# Rv2558 Uncharacterized protein Rv2558, Mycobacterium tuberculosis

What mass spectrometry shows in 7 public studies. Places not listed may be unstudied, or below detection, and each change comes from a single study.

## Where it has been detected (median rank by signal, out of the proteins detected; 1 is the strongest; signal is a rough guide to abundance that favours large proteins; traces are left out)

  cultured cells [no. 980 of 2500 (5 studies, 860 to 1500)]

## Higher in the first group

  acid stress pH 4.5 vs pH 6.5 [cell lysate of Mycobacterium tuberculosis clinical isolate S169 cultures]: 8.5× (n=3)

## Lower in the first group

  zinc-limited vs zinc-replete medium [Mycobacterium tuberculosis H37Rv cultures in Sauton's medium]: quantified only in Zn replete (n=3)
  corramycin (0.125x MIC, 5 d) vs DMSO [Mycobacterium tuberculosis H37Ra cells grown in 7H9 medium with OADC]: quantified only in DMSO control (n=4)
  streptomycin and telaprevir vs streptomycin alone [cell pellets of Mycobacterium tuberculosis cultures]: 2.6× (n=3)